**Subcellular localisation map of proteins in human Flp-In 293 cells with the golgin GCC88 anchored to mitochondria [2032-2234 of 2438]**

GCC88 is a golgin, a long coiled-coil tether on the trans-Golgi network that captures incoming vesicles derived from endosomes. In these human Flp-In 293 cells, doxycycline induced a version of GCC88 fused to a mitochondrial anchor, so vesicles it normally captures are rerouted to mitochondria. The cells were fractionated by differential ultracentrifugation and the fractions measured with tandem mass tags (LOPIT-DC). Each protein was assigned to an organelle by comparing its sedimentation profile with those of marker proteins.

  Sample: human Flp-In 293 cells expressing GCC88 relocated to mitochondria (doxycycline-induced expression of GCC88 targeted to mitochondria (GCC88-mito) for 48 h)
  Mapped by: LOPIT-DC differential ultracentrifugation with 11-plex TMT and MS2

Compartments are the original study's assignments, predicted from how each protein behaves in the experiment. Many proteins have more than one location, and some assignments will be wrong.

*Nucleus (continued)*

| symbol | protein name | note |
| --- | --- | --- |
| SLTM | SAFB-like transcription modulator |  |
| SLU7 | Pre-mRNA-splicing factor SLU7 |  |
| SLX9 | Ribosome biogenesis protein SLX9 homolog |  |
| SMAD3 | Mothers against decapentaplegic homolog 3 |  |
| SMAD5 | Mothers against decapentaplegic homolog 5 |  |
| SMAP1 | Stromal membrane-associated protein 1 | UniProt's location: cell membrane |
| SMNDC1 | Survival of motor neuron-related-splicing factor 30 |  |
| SMU1 | WD40 repeat-containing protein SMU1 |  |
| SNAPC4 | snRNA-activating protein complex subunit 4 |  |
| SNF8 | Vacuolar-sorting protein SNF8 |  |
| SNRNP48 | U11/U12 small nuclear ribonucleoprotein 48 kDa protein |  |
| SNRPGP15 | Putative small nuclear ribonucleoprotein G-like protein 15 |  |
| SNU13 | NHP2-like protein 1 |  |
| SNW1 | SNW domain-containing protein 1 |  |
| SP1 | Transcription factor Sp1 |  |
| SP2 | Transcription factor Sp2 |  |
| SPOP | Speckle-type POZ protein |  |
| SPOUT1 | 28S rRNA (uridine-N(3))-methyltransferase |  |
| SPRTN | DNA-dependent metalloprotease SPRTN |  |
| SPTY2D1 | Protein SPT2 homolog |  |
| SREK1 | Splicing regulatory glutamine/lysine-rich protein 1 |  |
| SRFBP1 | Serum response factor-binding protein 1 | UniProt's location: cytoplasm and perinuclear region |
| SRSF12 | Serine/arginine-rich splicing factor 12 |  |
| SSBP3 | Single-stranded DNA-binding protein 3 |  |
| STAT1 | Signal transducer and activator of transcription 1-alpha/beta |  |
| STEEP1 | STING ER exit protein |  |
| STK35 | Serine/threonine-protein kinase 35 |  |
| SUGP1 | SURP and G-patch domain-containing protein 1 |  |
| SUGP2 | SURP and G-patch domain-containing protein 2 |  |
| SUMO1 | Small ubiquitin-related modifier 1 |  |
| SUMO3 | Small ubiquitin-related modifier 3 |  |
| SUPT20H | Transcription factor SPT20 homolog |  |
| SURF6 | Surfeit locus protein 6 |  |
| SYF2 | Pre-mRNA-splicing factor SYF2 |  |
| SYMPK | Symplekin |  |
| TADA1 | Transcriptional adapter 1 |  |
| TAF10 | Transcription initiation factor TFIID subunit 10 |  |
| TAF2 | Transcription initiation factor TFIID subunit 2 |  |
| TAF5L | TAF5-like RNA polymerase II p300/CBP-associated factor-associated factor 65 kDa subunit 5L |  |
| TAF6L | TAF6-like RNA polymerase II p300/CBP-associated factor-associated factor 65 kDa subunit 6L |  |
| TAF7 | Transcription initiation factor TFIID subunit 7 |  |
| TAF8 | Transcription initiation factor TFIID subunit 8 |  |
| TAF9B | Transcription initiation factor TFIID subunit 9B |  |
| TBL1XR1 | F-box-like/WD repeat-containing protein TBL1XR1 |  |
| TBL3 | Transducin beta-like protein 3 |  |
| TCEA1 | Transcription elongation factor A protein 1 |  |
| TCERG1 | Transcription elongation regulator 1 |  |
| TENT2 | Poly(A) RNA polymerase GLD2 |  |
| TENT4B | Terminal nucleotidyltransferase 4B |  |
| TERF2IP | Telomeric repeat-binding factor 2-interacting protein 1 |  |
| TEX10 | Testis-expressed protein 10 |  |
| TFIP11 | Tuftelin-interacting protein 11 |  |
| THAP12 | 52 kDa repressor of the inhibitor of the protein kinase |  |
| THOC2 | THO complex subunit 2 |  |
| THOC3 | THO complex subunit 3 |  |
| THOC6 | THO complex subunit 6 |  |
| THOC7 | THO complex subunit 7 |  |
| THUMPD2 | U6 snRNA (guanine-N(2))-methyltransferase THUMPD2 |  |
| THYN1 | Thymocyte nuclear protein 1 |  |
| TIA1 | Cytotoxic granule associated RNA binding protein TIA1 |  |
| TIAL1 | Nucleolysin TIAR |  |
| TJAP1 | Tight junction-associated protein 1 | UniProt's location: Golgi and cell junction |
| TLE3 | Transducin-like enhancer protein 3 |  |
| TLK1 | Serine/threonine-protein kinase tousled-like 1 |  |
| TLK2 | Serine/threonine-protein kinase tousled-like 2 |  |
| TMA16 | Translation machinery-associated protein 16 |  |
| TOE1 | Target of EGR1 protein 1 |  |
| TOX4 | TOX high mobility group box family member 4 |  |
| TPPP3 | Tubulin polymerization-promoting protein family member 3 | UniProt's location: cytoplasm and cytoskeleton |
| TPR | Nucleoprotein TPR |  |
| TRAF3IP1 | TRAF3-interacting protein 1 | UniProt's location: cytoplasm and cytoskeleton |
| TRIM2 | Tripartite motif-containing protein 2 | UniProt's location: cytoplasm |
| TRIM24 | Transcription intermediary factor 1-alpha |  |
| TRIM27 | Zinc finger protein RFP |  |
| TRIM3 | Tripartite motif-containing protein 3 | UniProt's location: cytoplasm and early endosome |
| TRIM9 | E3 ubiquitin-protein ligase TRIM9 | UniProt's location: cytoplasm and cell projection |
| TRIP12 | E3 ubiquitin-protein ligase TRIP12 |  |
| TRIR | Telomerase RNA component interacting RNase |  |
| TRMT1L | tRNA (guanine(27)-N(2))-dimethyltransferase |  |
| TRRAP | Transformation/transcription domain-associated protein |  |
| TSPYL1 | Testis-specific Y-encoded-like protein 1 |  |
| TSR3 | 18S rRNA aminocarboxypropyltransferase | UniProt's location: cytoplasm |
| TTC14 | Tetratricopeptide repeat protein 14 |  |
| TTF1 | Transcription termination factor 1 |  |
| TXNL4A | Thioredoxin-like protein 4A |  |
| U2AF1L4 | Splicing factor U2AF 26 kDa subunit |  |
| UBE2I | SUMO-conjugating enzyme UBC9 |  |
| UBE2S | Ubiquitin-conjugating enzyme E2 S |  |
| UBL5 | Ubiquitin-like protein 5 |  |
| UIMC1 | BRCA1-A complex subunit RAP80 |  |
| UPF3A | Regulator of nonsense transcripts 3A |  |
| URB1 | Nucleolar pre-ribosomal-associated protein 1 |  |
| URB2 | Unhealthy ribosome biogenesis protein 2 homolog |  |
| USP1 | Ubiquitin carboxyl-terminal hydrolase 1 |  |
| USP36 | Ubiquitin carboxyl-terminal hydrolase 36 |  |
| USP39 | Ubiquitin carboxyl-terminal hydrolase 39 |  |
| USP42 | Ubiquitin carboxyl-terminal hydrolase 42 |  |
| USP7 | Ubiquitin carboxyl-terminal hydrolase 7 |  |
| UTP11 | Probable U3 small nucleolar RNA-associated protein 11 |  |
| UTP14A | U3 small nucleolar RNA-associated protein 14 homolog A |  |
| UTP14C | U3 small nucleolar RNA-associated protein 14 homolog C |  |
| UTP15 | U3 small nucleolar RNA-associated protein 15 homolog |  |
| UTP18 | U3 small nucleolar RNA-associated protein 18 homolog |  |
| UTP20 | Small subunit processome component 20 homolog |  |
| UTP23 | rRNA-processing protein UTP23 homolog |  |
| UTP25 | U3 small nucleolar RNA-associated protein 25 homolog |  |
| UTP3 | Something about silencing protein 10 |  |
| UTP4 | U3 small nucleolar RNA-associated protein 4 homolog |  |
| UTP6 | U3 small nucleolar RNA-associated protein 6 homolog |  |
| VIRMA | Protein virilizer homolog |  |
| VPS25 | Vacuolar protein-sorting-associated protein 25 |  |
| VPS36 | Vacuolar protein-sorting-associated protein 36 |  |
| VRK1 | Serine/threonine-protein kinase VRK1 |  |
| WAC | WW domain-containing adapter protein with coiled-coil |  |
| WBP11 | WW domain-binding protein 11 |  |
| WBP4 | WW domain-binding protein 4 |  |
| WDR12 | Ribosome biogenesis protein WDR12 |  |
| WDR18 | WD repeat-containing protein 18 |  |
| WDR3 | WD repeat-containing protein 3 |  |
| WDR33 | pre-mRNA 3' end processing protein WDR33 |  |
| WDR36 | WD repeat-containing protein 36 |  |
| WDR43 | WD repeat-containing protein 43 |  |
| WDR46 | WD repeat-containing protein 46 |  |
| WDR5 | WD repeat-containing protein 5 |  |
| WDR70 | WD repeat-containing protein 70 |  |
| WDR74 | WD repeat-containing protein 74 |  |
| WDR75 | WD repeat-containing protein 75 |  |
| WDR76 | WD repeat-containing protein 76 |  |
| WDR82 | WD repeat-containing protein 82 |  |
| WDR89 | WD repeat-containing protein 89 |  |
| WRN | Bifunctional 3'-5' exonuclease/ATP-dependent helicase WRN |  |
| WTAP | Pre-mRNA-splicing regulator WTAP |  |
| XAB2 | Pre-mRNA-splicing factor SYF1 |  |
| XRCC3 | DNA repair protein XRCC3 |  |
| YJU2 | Splicing factor YJU2 |  |
| YJU2B | Probable splicing factor YJU2B |  |
| YLPM1 | YLP motif-containing protein 1 |  |
| YTHDC1 | YTH domain-containing protein 1 |  |
| YY1AP1 | YY1-associated protein 1 |  |
| ZBTB21 | Zinc finger and BTB domain-containing protein 21 |  |
| ZC3H11A | Zinc finger CCCH domain-containing protein 11A |  |
| ZC3H13 | Zinc finger CCCH domain-containing protein 13 |  |
| ZC3H14 | Zinc finger CCCH domain-containing protein 14 |  |
| ZC3H4 | Zinc finger CCCH domain-containing protein 4 |  |
| ZC3H8 | Zinc finger CCCH domain-containing protein 8 |  |
| ZCCHC8 | Zinc finger CCHC domain-containing protein 8 |  |
| ZCCHC9 | Zinc finger CCHC domain-containing protein 9 |  |
| ZDBF2 | DBF4-type zinc finger-containing protein 2 |  |
| ZFC3H1 | Zinc finger C3H1 domain-containing protein |  |
| ZFP91 | E3 ubiquitin-protein ligase ZFP91 |  |
| ZFR | Zinc finger RNA-binding protein |  |
| ZIC2 | Zinc finger protein ZIC 2 |  |
| ZKSCAN4 | Zinc finger protein with KRAB and SCAN domains 4 |  |
| ZKSCAN8 | Zinc finger protein with KRAB and SCAN domains 8 |  |
| ZMAT2 | Zinc finger matrin-type protein 2 |  |
| ZMYM1 | Zinc finger MYM-type protein 1 |  |
| ZMYM2 | Zinc finger MYM-type protein 2 |  |
| ZNF100 | Zinc finger protein 100 |  |
| ZNF106 | Zinc finger protein 106 |  |
| ZNF146 | Zinc finger protein OZF |  |
| ZNF207 | BUB3-interacting and GLEBS motif-containing protein ZNF207 |  |
| ZNF260 | Zinc finger protein 260 |  |
| ZNF273 | Zinc finger protein 273 |  |
| ZNF281 | Zinc finger protein 281 |  |
| ZNF346 | Zinc finger protein 346 |  |
| ZNF385A | Zinc finger protein 385A |  |
| ZNF451 | E3 SUMO-protein ligase ZNF451 |  |
| ZNF483 | Zinc finger protein 483 |  |
| ZNF574 | Zinc finger protein 574 |  |
| ZNF579 | Zinc finger protein 579 |  |
| ZNF593 | Zinc finger protein 593 |  |
| ZNF608 | Zinc finger protein 608 |  |
| ZNF609 | Zinc finger protein 609 |  |
| ZNF771 | Zinc finger protein 771 |  |
| ZNF787 | Zinc finger protein 787 |  |
| ZNF830 | Zinc finger protein 830 |  |
| ZNF845 | Zinc finger protein 845 |  |
| ZNHIT3 | Zinc finger HIT domain-containing protein 3 |  |
| ZRSR2 | U2 small nuclear ribonucleoprotein auxiliary factor 35 kDa subunit-related protein 2 |  |

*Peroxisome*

| symbol | name |
| --- | --- |
| ABCD3 | ATP-binding cassette sub-family D member 3 |
| ACAA1 | 3-ketoacyl-CoA thiolase, peroxisomal |
| ACAD11 | Acyl-CoA dehydrogenase family member 11 |
| ACBD5 | Acyl-CoA-binding domain-containing protein 5 |
| ACOT8 | Acyl-coenzyme A thioesterase 8 |
| ACOX1 | Peroxisomal acyl-coenzyme A oxidase 1 |
| ACOX3 | Peroxisomal acyl-coenzyme A oxidase 3 |
| AGPS | Alkyldihydroxyacetonephosphate synthase, peroxisomal |
| CAT | Catalase |
| EHHADH | Peroxisomal bifunctional enzyme |
| FAR1 | Fatty acyl-CoA reductase 1 |
| FAR2 | Fatty acyl-CoA reductase 2 |
| GNPAT | Dihydroxyacetone phosphate acyltransferase |
| HACL1 | 2-hydroxyacyl-CoA lyase 1 |
| HSD17B4 | Peroxisomal multifunctional enzyme type 2 |
| LONP2 | Lon protease homolog 2, peroxisomal |
| PECR | Peroxisomal trans-2-enoyl-CoA reductase |
| PEX10 | Peroxisome biogenesis factor 10 |
| PEX11B | Peroxisomal membrane protein 11B |
| PEX12 | Peroxisome assembly protein 12 |
| PEX13 | Peroxisomal membrane protein PEX13 |
| PEX14 | Peroxisomal membrane protein PEX14 |
| PEX16 | Peroxisomal membrane protein PEX16 |
| PEX2 | Peroxisome biogenesis factor 2 |